trans-Glutaconic acid

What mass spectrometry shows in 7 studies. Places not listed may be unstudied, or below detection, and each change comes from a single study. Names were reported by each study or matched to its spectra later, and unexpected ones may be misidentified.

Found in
whole animal (Caenorhabditis elegans) — 1 study
latex (Hevea brasiliensis) — 1 study
liver (Homo sapiens) — 1 study
IMR-90 cells (Homo sapiens) — 1 study
blood plasma (Mus musculus) — 1 study
liver (Mus musculus) — 1 study
gastrocnemius muscle (Mus musculus) — 1 study